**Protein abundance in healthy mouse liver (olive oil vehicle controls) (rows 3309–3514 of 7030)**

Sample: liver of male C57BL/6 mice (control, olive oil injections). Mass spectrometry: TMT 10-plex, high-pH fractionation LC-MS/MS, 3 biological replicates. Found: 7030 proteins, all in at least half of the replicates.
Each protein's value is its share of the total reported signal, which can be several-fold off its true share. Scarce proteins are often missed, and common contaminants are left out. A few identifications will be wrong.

| rank | gene name | protein id | name | share (ppm) |
| --- | --- | --- | --- | --- |
| 3309 | Exosc7 | Q9D0M0 | Exosome complex exonuclease RRP42 | 65 |
| 3310 | Pigt | Q8BXQ2 | GPI-anchor transamidase component PIGT | 65 |
| 3311 | Tsr1 | Q5SWD9 | Pre-rRNA-processing protein TSR1 homolog | 65 |
| 3312 | Necap1 | Q9CR95 | Adaptin ear-binding coat-associated protein 1 | 65 |
| 3313 | Camk2d | Q6PHZ2 | Calcium/calmodulin-dependent protein kinase type II subunit delta | 64 |
| 3314 | Pank4 | Q80YV4 | 4'-phosphopantetheine phosphatase | 64 |
| 3315 | Vps4a | Q8VEJ9 | Vacuolar protein sorting-associated protein 4A | 64 |
| 3316 | H2ax | P27661 | Histone H2AX | 64 |
| 3317 | Gys1 | Q9Z1E4 | Glycogen [starch] synthase, muscle | 64 |
| 3318 | Pld4 | Q8BG07 | 5'-3' exonuclease PLD4 | 64 |
| 3319 | Actl6a | Q9Z2N8 | Actin-like protein 6A | 64 |
| 3320 | Pcid2 | Q8BFV2 | PCI domain-containing protein 2 | 64 |
| 3321 | Ap4e1 | Q80V94 | AP-4 complex subunit epsilon-1 | 64 |
| 3322 | Ifitm3 | Q9CQW9 | Interferon-induced transmembrane protein 3 | 64 |
| 3323 | Osbpl11 | Q8CI95 | Oxysterol-binding protein-related protein 11 | 64 |
| 3324 | Ankzf1 | Q80UU1 | tRNA endonuclease ANKZF1 | 64 |
| 3325 | Opa3 | Q505D7 | Optic atrophy 3 protein homolog | 64 |
| 3326 | Rragc | Q99K70 | Ras-related GTP-binding protein C | 64 |
| 3327 | Rdh10 | Q8VCH7 | Retinol dehydrogenase 10 | 64 |
| 3328 | Mfap1b/Mfap1a | C0HKD9 | Microfibrillar-associated protein 1B | 64 |
| 3329 | Ccnt1 | Q9QWV9 | Cyclin-T1 | 64 |
| 3330 | Trmt2a | Q8BNV1 | tRNA (uracil-5-)-methyltransferase homolog A | 64 |
| 3331 | Ccdc90b | Q8C3X2 | Coiled-coil domain-containing protein 90B, mitochondrial | 64 |
| 3332 | Snrpf | P62307 | Small nuclear ribonucleoprotein F | 64 |
| 3333 | Igfbp2 | P47877 | Insulin-like growth factor-binding protein 2 | 64 |
| 3334 | Babam2 | Q8K3W0 | BRISC and BRCA1-A complex member 2 | 64 |
| 3335 | Phaf1 | Q922R1 | Phagosome assembly factor 1 | 64 |
| 3336 | Rap2c | Q8BU31 | Ras-related protein Rap-2c | 64 |
| 3337 | Setd2 | E9Q5F9 | Histone-lysine N-methyltransferase SETD2 | 64 |
| 3338 | Zc3h18 | Q0P678 | Zinc finger CCCH domain-containing protein 18 | 64 |
| 3339 | Dph5 | Q9CWQ0 | Diphthine methyl ester synthase | 64 |
| 3340 | Nudt8 | Q9CR24 | Mitochondrial coenzyme A diphosphatase NUDT8 | 64 |
| 3341 | Tmem70 | Q921N7 | Transmembrane protein 70, mitochondrial | 64 |
| 3342 | Ndst1 | Q3UHN9 | Bifunctional heparan sulfate N-deacetylase/N-sulfotransferase 1 | 64 |
| 3343 | Pbdc1 | Q9D0B6 | Protein PBDC1 | 64 |
| 3344 | Prps2 | Q9CS42 | Ribose-phosphate pyrophosphokinase 2 | 63 |
| 3345 | Nop14 | Q8R3N1 | Nucleolar protein 14 | 63 |
| 3346 | Ppan | Q91YU8 | Suppressor of SWI4 1 homolog | 63 |
| 3347 | Gchfr | P99025 | GTP cyclohydrolase 1 feedback regulatory protein | 63 |
| 3348 | Rps6ka3 | P18654 | Ribosomal protein S6 kinase alpha-3 | 63 |
| 3349 | Sh3bgrl2 | Q8BG73 | SH3 domain-binding glutamic acid-rich-like protein 2 | 63 |
| 3350 | Iqsec1 | Q8R0S2 | IQ motif and SEC7 domain-containing protein 1 | 63 |
| 3351 | Mbd2 | Q9Z2E1 | Methyl-CpG-binding domain protein 2 | 63 |
| 3352 | Rpl37a | P61514 | Large ribosomal subunit protein eL43 | 63 |
| 3353 | Fam3c | Q91VU0 | Protein FAM3C | 63 |
| 3354 | Txndc17 | Q9CQM5 | Thioredoxin domain-containing protein 17 | 63 |
| 3355 | Ddah2 | Q99LD8 | Putative hydrolase DDAH2 | 63 |
| 3356 | Pdcd4 | Q61823 | Programmed cell death protein 4 | 63 |
| 3357 | Met | P16056 | Hepatocyte growth factor receptor | 63 |
| 3358 | Dctn6 | Q9WUB4 | Dynactin subunit 6 | 63 |
| 3359 | Rbpms2 | Q8VC52 | RNA-binding protein with multiple splicing 2 | 63 |
| 3360 | Mtm1 | Q9Z2C5 | Myotubularin | 63 |
| 3361 | Asgr2 | P24721 | Asialoglycoprotein receptor 2 | 63 |
| 3362 | Ilkap | Q8R0F6 | Integrin-linked kinase-associated serine/threonine phosphatase 2C | 63 |
| 3363 | Zfyve16 | Q80U44 | Zinc finger FYVE domain-containing protein 16 | 63 |
| 3364 | Naa10 | Q9QY36 | N-alpha-acetyltransferase 10 | 63 |
| 3365 | Rab22a | P35285 | Ras-related protein Rab-22A | 63 |
| 3366 | Smarce1 | O54941 | SWI/SNF-related matrix-associated actin-dependent regulator of chromatin subfamily E member 1 | 63 |
| 3367 | Map3k20 | Q9ESL4 | Mitogen-activated protein kinase kinase kinase 20 | 63 |
| 3368 | Rint1 | Q8BZ36 | RAD50-interacting protein 1 | 63 |
| 3369 | Romo1 | P60603 | Reactive oxygen species modulator 1 | 63 |
| 3370 | Tmx2 | Q9D710 | Thioredoxin-related transmembrane protein 2 | 63 |
| 3371 | Mapre2 | Q8R001 | Microtubule-associated protein RP/EB family member 2 | 63 |
| 3372 | Osbpl9 | A2A8Z1 | Oxysterol-binding protein-related protein 9 | 63 |
| 3373 | Brox | Q8K2Q7 | BRO1 domain-containing protein BROX | 63 |
| 3374 | Cog8 | Q9JJA2 | Conserved oligomeric Golgi complex subunit 8 | 62 |
| 3375 | Cbfb | Q08024 | Core-binding factor subunit beta | 62 |
| 3376 | Rtf1 | A2AQ19 | RNA polymerase-associated protein RTF1 homolog | 62 |
| 3377 | Vps37a | Q8CHS8 | Vacuolar protein sorting-associated protein 37A | 62 |
| 3378 | Maea | Q4VC33 | E3 ubiquitin-protein transferase MAEA | 62 |
| 3379 | Mrps12 | O35680 | Small ribosomal subunit protein uS12m | 62 |
| 3380 | Vps37b | Q8R0J7 | Vacuolar protein sorting-associated protein 37B | 62 |
| 3381 | Acot9/Acot10 | Q9R0X4 | Acyl-coenzyme A thioesterase 9, mitochondrial | 62 |
| 3382 | Rcn2 | Q8BP92 | Reticulocalbin-2 | 62 |
| 3383 | Tmprss6 | Q9DBI0 | Transmembrane protease serine 6 | 62 |
| 3384 | Pwp1 | Q99LL5 | Periodic tryptophan protein 1 homolog | 62 |
| 3385 | Rhod | P97348 | Rho-related GTP-binding protein RhoD | 62 |
| 3386 | Arid1a | A2BH40 | AT-rich interactive domain-containing protein 1A | 62 |
| 3387 | Ywhah | P68510 | 14-3-3 protein eta | 62 |
| 3388 | Myh4 | Q5SX39 | Myosin-4 | 62 |
| 3389 | IntS13 | Q8QZV7 | Integrator complex subunit 13 | 62 |
| 3390 | Mak16 | Q8BGS0 | Protein MAK16 homolog | 62 |
| 3391 | Wasl | Q91YD9 | Actin nucleation-promoting factor WASL | 62 |
| 3392 | Pla2g12b | Q99P27 | Group XIIB secretory phospholipase A2-like protein | 62 |
| 3393 | Clec4g | Q8BNX1 | C-type lectin domain family 4 member G | 62 |
| 3394 | Nup54 | Q8BTS4 | Nuclear pore complex protein Nup54 | 62 |
| 3395 | Mettl13 | Q91YR5 | eEF1A lysine and N-terminal methyltransferase | 62 |
| 3396 | Sigmar1 | O55242 | Sigma non-opioid intracellular receptor 1 | 62 |
| 3397 | Chka | O54804 | Choline kinase alpha | 62 |
| 3398 | Sap18 | O55128 | Histone deacetylase complex subunit SAP18 | 62 |
| 3399 | Edc4 | Q3UJB9 | Enhancer of mRNA-decapping protein 4 | 62 |
| 3400 | Epx | P49290 | Eosinophil peroxidase | 62 |
| 3401 | Lifr | P42703 | Leukemia inhibitory factor receptor | 62 |
| 3402 | Gtf2f2 | Q8R0A0 | General transcription factor IIF subunit 2 | 62 |
| 3403 | Vps26c | O35075 | Vacuolar protein sorting-associated protein 26C | 62 |
| 3404 | Prkci | Q62074 | Protein kinase C iota type | 62 |
| 3405 | Brca1 | P48754 | Breast cancer type 1 susceptibility protein homolog | 62 |
| 3406 | Rfk | Q8CFV9 | Riboflavin kinase | 62 |
| 3407 | Dock2 | Q8C3J5 | Dedicator of cytokinesis protein 2 | 61 |
| 3408 | Snap23 | O09044 | Synaptosomal-associated protein 23 | 61 |
| 3409 | Ptcd2 | Q8R3K3 | Pentatricopeptide repeat-containing protein 2, mitochondrial | 61 |
| 3410 | Nup37 | Q9CWU9 | Nucleoporin Nup37 | 61 |
| 3411 | Phf5a | P83870 | PHD finger-like domain-containing protein 5A | 61 |
| 3412 | Gpat4 | Q8K2C8 | Glycerol-3-phosphate acyltransferase 4 | 61 |
| 3413 | Sult1c2 | Q9D939 | Sulfotransferase 1C2 | 61 |
| 3414 | Akr1c18 | Q8K023 | Aldo-keto reductase family 1 member C18 | 61 |
| 3415 | Chd2 | E9PZM4 | Chromodomain-helicase-DNA-binding protein 2 | 61 |
| 3416 | Zcchc8 | Q9CYA6 | Zinc finger CCHC domain-containing protein 8 | 61 |
| 3417 | Eif4e | P63073 | Eukaryotic translation initiation factor 4E | 61 |
| 3418 | Ahcyl2 | Q68FL4 | Putative adenosylhomocysteinase 3 | 61 |
| 3419 | Ptp4a2 | O70274 | Protein tyrosine phosphatase type IVA 2 | 61 |
| 3420 | Raver1 | Q9CW46 | Ribonucleoprotein PTB-binding 1 | 61 |
| 3421 | Ccdc12 | Q8R344 | Coiled-coil domain-containing protein 12 | 61 |
| 3422 | Tbc1d24 | Q3UUG6 | TBC1 domain family member 24 | 61 |
| 3423 | Tmtc3 | Q8BRH0 | Protein O-mannosyl-transferase TMTC3 | 61 |
| 3424 | Ncbp2 | Q9CQ49 | Nuclear cap-binding protein subunit 2 | 61 |
| 3425 | Nfyc | P70353 | Nuclear transcription factor Y subunit gamma | 61 |
| 3426 | Exoc6 | Q8R313 | Exocyst complex component 6 | 61 |
| 3427 | Ttr | P07309 | Transthyretin | 61 |
| 3428 | Msi2 | Q920Q6 | RNA-binding protein Musashi homolog 2 | 61 |
| 3429 | Cc2d1a | Q8K1A6 | Coiled-coil and C2 domain-containing protein 1A | 61 |
| 3430 | Fads2 | Q9Z0R9 | Acyl-CoA 6-desaturase | 61 |
| 3431 | Susd2 | Q9DBX3 | Sushi domain-containing protein 2 | 61 |
| 3432 | Eef1e1 | Q9D1M4 | Eukaryotic translation elongation factor 1 epsilon-1 | 61 |
| 3433 | Nfx1 | B1AY10 | Transcriptional repressor NF-X1 | 61 |
| 3434 | Siglec1 | Q62230 | Sialoadhesin | 61 |
| 3435 | Sun2 | Q8BJS4 | SUN domain-containing protein 2 | 61 |
| 3436 | Rmc1 | Q8VC42 | Regulator of MON1-CCZ1 complex | 61 |
| 3437 | Smad2 | Q62432 | Mothers against decapentaplegic homolog 2 | 61 |
| 3438 | Jagn1 | Q5XKN4 | Protein jagunal homolog 1 | 61 |
| 3439 | Map4k5 | Q8BPM2 | Mitogen-activated protein kinase kinase kinase kinase 5 | 61 |
| 3440 | Mtpap | Q9D0D3 | Poly(A) RNA polymerase, mitochondrial | 61 |
| 3441 | Dpysl3 | Q62188 | Dihydropyrimidinase-related protein 3 | 61 |
| 3442 | Isoc2b | Q9DCC7 | Isochorismatase domain-containing protein 2B | 61 |
| 3443 | Nfia | Q02780 | Nuclear factor 1 A-type | 60 |
| 3444 | Nutf2 | P61971 | Nuclear transport factor 2 | 60 |
| 3445 | Engase | Q8BX80 | Cytosolic endo-beta-N-acetylglucosaminidase | 60 |
| 3446 | Mcm6 | P97311 | DNA replication licensing factor MCM6 | 60 |
| 3447 | Tmem126b | Q9D1R1 | Complex I assembly factor TMEM126B, mitochondrial | 60 |
| 3448 | Snapin | Q9Z266 | SNARE-associated protein Snapin | 60 |
| 3449 | Vps33b | P59016 | Vacuolar protein sorting-associated protein 33B | 60 |
| 3450 | Rpl35 | Q6ZWV7 | Large ribosomal subunit protein uL29 | 60 |
| 3451 | Ado | Q6PDY2 | 2-aminoethanethiol dioxygenase | 60 |
| 3452 | Prepl | Q8C167 | Prolyl endopeptidase-like | 60 |
| 3453 | Zc3h14 | Q8BJ05 | Zinc finger CCCH domain-containing protein 14 | 60 |
| 3454 | Rpusd3 | Q14AI6 | Mitochondrial mRNA pseudouridine synthase Rpusd3 | 60 |
| 3455 | Sfn | O70456 | 14-3-3 protein sigma | 60 |
| 3456 | Wdr43 | Q6ZQL4 | WD repeat-containing protein 43 | 60 |
| 3457 | Ctcf | Q61164 | Transcriptional repressor CTCF | 60 |
| 3458 | Stx18 | Q8VDS8 | Syntaxin-18 | 60 |
| 3459 | Postn | Q62009 | Periostin | 60 |
| 3460 | Snx27 | Q3UHD6 | Sorting nexin-27 | 60 |
| 3461 | Arpc5l | Q9D898 | Actin-related protein 2/3 complex subunit 5-like protein | 60 |
| 3462 | Nt5dc3 | Q3UHB1 | 5'-nucleotidase domain-containing protein 3 | 60 |
| 3463 | C2 | P21180 | Complement C2 | 60 |
| 3464 | Emc4 | Q9CZX9 | ER membrane protein complex subunit 4 | 60 |
| 3465 | Ppp1r14a | Q91VC7 | Protein phosphatase 1 regulatory subunit 14A | 60 |
| 3466 | Sf3a2 | Q62203 | Splicing factor 3A subunit 2 | 60 |
| 3467 | Selenot | P62342 | Thioredoxin reductase-like selenoprotein T | 60 |
| 3468 | Dgkz | Q80UP3 | Diacylglycerol kinase zeta | 60 |
| 3469 | Gatb | Q99JT1 | Glutamyl-tRNA(Gln) amidotransferase subunit B, mitochondrial | 60 |
| 3470 | Zc3h4 | Q6ZPZ3 | Zinc finger CCCH domain-containing protein 4 | 60 |
| 3471 | Pdzd11 | Q9CZG9 | PDZ domain-containing protein 11 | 60 |
| 3472 | Htra2 | Q9JIY5 | Serine protease HTRA2, mitochondrial | 60 |
| 3473 | Slc7a2 | P18581 | Cationic amino acid transporter 2 | 60 |
| 3474 | Npl | Q9DCJ9 | N-acetylneuraminate lyase | 60 |
| 3475 | Coq4 | Q8BGB8 | Ubiquinone biosynthesis protein COQ4 homolog, mitochondrial | 59 |
| 3476 | Plch1 | Q4KWH5 | 1-phosphatidylinositol 4,5-bisphosphate phosphodiesterase eta-1 | 59 |
| 3477 | Pggt1b | Q8BUY9 | Geranylgeranyl transferase type-1 subunit beta | 59 |
| 3478 | Gpld1 | O70362 | Phosphatidylinositol-glycan-specific phospholipase D | 59 |
| 3479 | Cdc16 | Q8R349 | Cell division cycle protein 16 homolog | 59 |
| 3480 | Itch | Q8C863 | E3 ubiquitin-protein ligase Itchy | 59 |
| 3481 | Aak1 | Q3UHJ0 | AP2-associated protein kinase 1 | 59 |
| 3482 | Alg9 | Q8VDI9 | Alpha-1,2-mannosyltransferase ALG9 | 59 |
| 3483 | Cc2d1b | Q8BRN9 | Coiled-coil and C2 domain-containing protein 1B | 59 |
| 3484 | Abhd6 | Q8R2Y0 | Monoacylglycerol lipase ABHD6 | 59 |
| 3485 | Mcm7 | Q61881 | DNA replication licensing factor MCM7 | 59 |
| 3486 | Tjp3 | Q9QXY1 | Tight junction protein ZO-3 | 59 |
| 3487 | Akr1b8 | P45377 | Aldose reductase-related protein 2 | 59 |
| 3488 | Dio1 | Q61153 | Type I iodothyronine deiodinase | 59 |
| 3489 | Riox2 | Q8CD15 | Ribosomal oxygenase 2 | 59 |
| 3490 | Gbp3 | Q61107 | Guanylate-binding protein 3 | 59 |
| 3491 | Uros | P51163 | Uroporphyrinogen-III synthase | 59 |
| 3492 | Smg6 | P61406 | Telomerase-binding protein EST1A | 59 |
| 3493 | Uqcc1 | Q9CWU6 | Ubiquinol-cytochrome c reductase complex assembly factor 1 | 59 |
| 3494 | Morf4l1 | P60762 | Mortality factor 4-like protein 1 | 59 |
| 3495 | Stx4 | P70452 | Syntaxin-4 | 59 |
| 3496 | Cideb | O70303 | Lipid transferase CIDEB | 59 |
| 3497 | Tomm34 | Q9CYG7 | Mitochondrial import receptor subunit TOM34 | 59 |
| 3498 | Wdr33 | Q8K4P0 | pre-mRNA 3' end processing protein WDR33 | 59 |
| 3499 | Gnl3 | Q8CI11 | Guanine nucleotide-binding protein-like 3 | 59 |
| 3500 | Rgl3 | Q3UYI5 | Ral guanine nucleotide dissociation stimulator-like 3 | 59 |
| 3501 | Znf622 | Q91VY9 | Cytoplasmic 60S subunit biogenesis factor ZNF622 | 59 |
| 3502 | Glb1 | P23780 | Beta-galactosidase | 59 |
| 3503 | Mcm2 | P97310 | DNA replication licensing factor MCM2 | 59 |
| 3504 | Hax1 | O35387 | HCLS1-associated protein X-1 | 59 |
| 3505 | Q91WE4 | Q91WE4 | UPF0729 protein C18orf32 homolog | 59 |
| 3506 | Rufy3 | Q9D394 | Protein RUFY3 | 59 |
| 3507 | Ncf4 | P97369 | Neutrophil cytosol factor 4 | 59 |
| 3508 | Bola2 | Q8BGS2 | BolA-like protein 2 | 59 |
| 3509 | Stx7 | O70439 | Syntaxin-7 | 59 |
| 3510 | Utp14a | Q640M1 | U3 small nucleolar RNA-associated protein 14 homolog A | 58 |
| 3511 | Smpd1 | Q04519 | Sphingomyelin phosphodiesterase | 58 |
| 3512 | Ccpg1 | Q640L3 | Cell cycle progression protein 1 | 58 |
| 3513 | Exosc9 | Q9JHI7 | Exosome complex component RRP45 | 58 |
| 3514 | Mpdz | Q8VBX6 | Multiple PDZ domain protein | 58 |